Title: Keap1 knockdown versus wild-type mouse liver: mitochondria-enriched fraction

Keap1 is the adaptor that marks the transcription factor Nrf2 for degradation, so lowering Keap1 raises Nrf2 activity to levels similar to those reached with Nrf2-activating drugs. Livers from adult female Skh-1 hairless mice carrying a hypomorphic Keap1 allele were compared with livers from wild-type mice. Mitochondria-enriched fractions were prepared by differential centrifugation and analysed by label-free proteomics.

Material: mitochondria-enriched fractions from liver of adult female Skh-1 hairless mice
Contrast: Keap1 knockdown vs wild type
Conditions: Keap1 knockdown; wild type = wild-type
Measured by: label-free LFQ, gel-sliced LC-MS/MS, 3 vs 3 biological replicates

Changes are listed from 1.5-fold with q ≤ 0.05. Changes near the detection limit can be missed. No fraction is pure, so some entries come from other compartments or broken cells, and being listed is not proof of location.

Of 1287 proteins tested, 5 were higher and none lower in “Keap1 knockdown” than in “wild type”.

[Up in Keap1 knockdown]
Cytochrome P450 2A5 (Cyp2a5) [P20852]: 3.8x, 3/3 agree; ATP-binding cassette sub-family D member 1 (Abcd1) [P48410]: 3.5x, 3/3 agree; Cytochrome P450 2A4 (Cyp2a4) [P15392]: 2.8x, 3/3 agree; Oxidoreductase HTATIP2 (Htatip2) [Q3U816]: 2.7x, 3/3 agree; UDP-glucuronosyltransferase (Ugt2b1) [Q8R084]: 2.4x, 3/3 agree.

Among the proteins that rise are Nrf2-responsive ones: cytochromes P450 2A4 and 2A5, the oxidoreductase Htatip2 and a UDP-glucuronosyltransferase; the peroxisomal transporter Abcd1 also rises. Several of these are endoplasmic reticulum enzymes, because the fraction is a crude mitochondrial enrichment. Keap1 itself was not detected in the fraction.